# Stress-induced protein KIN1 (KIN1), Arabidopsis thaliana [P18612]

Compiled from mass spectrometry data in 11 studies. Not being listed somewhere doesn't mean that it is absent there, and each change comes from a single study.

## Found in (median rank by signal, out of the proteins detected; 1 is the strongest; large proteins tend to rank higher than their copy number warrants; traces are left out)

leaf  no. 1500 of 2700 (4 studies, 410 to 1900)
whole plant  no. 2700 of 4600 (1 study)

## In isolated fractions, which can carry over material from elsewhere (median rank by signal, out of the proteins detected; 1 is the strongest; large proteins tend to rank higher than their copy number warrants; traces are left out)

leaf, endogenous peptides  no. 20 of 210 (1 study)

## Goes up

dry seeds of Arabidopsis thaliana; YFP-AFP2 overexpression vs dwa1 dwa2 double mutant, both in dwa1 dwa2 background: quantified only in YFP-AFP2 dwa1 dwa2 (n=3)
rosette leaves of 7-week-old Arabidopsis thaliana Col-0 plants grown in short days; gnat7 knockout vs wild type: 2.6-fold (n=4)
whole Arabidopsis thaliana plants; var1-1 mutant vs wild type, under cold stress at 12 °C: quantified only in var1 cold (n=3)

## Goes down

endogenous peptides extracted from leaves of 6-week-old Arabidopsis thaliana plants; top1top2 double knockout vs wild type Col-0: 1.9-fold (n=3)
leaves of 28-day-old Arabidopsis thaliana plants; pNHP1 line vs wild type: 3.5-fold (n=3)
leaves of 28-day-old Arabidopsis thaliana plants; pNHP2 line vs wild type: 3.2-fold (n=3)

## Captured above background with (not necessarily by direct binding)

transgenic Arabidopsis thaliana seedlings expressing TurboID fusions, grown 16 days on 14N or 15N medium; BIN2-YFP-TurboID vs YFP-YFP-TurboID proximity labeling: 4.5-fold (n=2)